Title: Sulf1 (Extracellular sulfatase Sulf-1), Mus musculus [Q8K007]

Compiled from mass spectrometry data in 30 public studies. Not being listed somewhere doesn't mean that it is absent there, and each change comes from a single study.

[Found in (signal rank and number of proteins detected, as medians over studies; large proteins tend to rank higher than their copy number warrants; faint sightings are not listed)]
- calvarial osteoblasts [#1400 of 4800 (1 study)]
- thoracic aorta [#2100 of 7900 (1 study)]
- aorta [#1800 of 4600 (2 studies, 1200 to 2500)]
- cerebrospinal fluid [#1200 of 1900 (1 study)]
- embryonic fibroblasts [#2300 of 6500 (8 studies, middle half 1800 to 3100)]
- superior mesenteric artery [#1600 of 2400 (1 study)]
- lung fibroblasts [#3200 of 7100 (1 study)]
- embryo head [#3900 of 7400 (1 study)]
- posterior presomitic mesoderm [#4300 of 7800 (1 study)]
- diaphragm [#3900 of 6100 (1 study)]
- tenocytes [#4100 of 6200 (1 study)]
- anterior presomitic mesoderm [#4500 of 7500 (1 study)]
- brain [#5200 of 8900 (2 studies, 5100 to 5300)]
- fibroblasts [#4900 of 7900 (1 study)]
- somites [#4900 of 7500 (1 study)]
- gonadal white adipocytes [#5100 of 7600 (1 study)]

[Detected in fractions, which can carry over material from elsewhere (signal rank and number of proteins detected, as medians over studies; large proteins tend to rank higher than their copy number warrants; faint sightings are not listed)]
- dermal fibroblasts, extracellular matrix [#56 of 250 (1 study)]
- early differentiated embryonic stem cells, chromatin [#1000 of 4200 (1 study)]

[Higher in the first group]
- whole aorta of Srf-floxed mice treated with tamoxifen; smooth muscle Srf knockout vs Cre-negative control: 1.6-fold (n=6)
- whole aorta of Srf-floxed mice treated with tamoxifen; angiotensin II infusion vs no angiotensin II, in control mice: 1.8-fold (n=6)
- mouse embryonic fibroblasts and early iPSC colonies during reprogramming with Yamanaka factors; CYLD-deficient vs wild-type, day 3 of reprogramming: quantified only in KO day 3 (n=3)
- mouse embryonic stem cell-derived gastruloids; 120 h vs 0 h: quantified only in 120 h (n=3)
- primary hepatocytes isolated from mouse liver, cultured; Lrrc58 siRNA B vs scramble siRNA: 1.5-fold (n=5)
- lung tissue of mice; bleomycin-induced fibrosis at day 28 vs healthy day 0: 2-fold (n=4)
- quiescent primary lung fibroblasts from mice, grown to confluence in culture; 450 mOsm/l medium vs 350 mOsm/l control, both at 37 °C: 1.6-fold (n=2)
- right ventricle of mice; Pkp2 conditional knockout vs control: 1.3-fold (n=5)

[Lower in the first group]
- brain of C57BL/6J mice; 4 weeks vs 1 week of age: 1.6-fold (n=9)
- mouse embryonic fibroblasts and early iPSC colonies during reprogramming with Yamanaka factors; day 3 vs day 0 of reprogramming, CYLD-deficient: 3.3-fold (n=3)
- kidney of C57BL/6J mice; 4 weeks vs 1 week of age: 3.4-fold (n=10)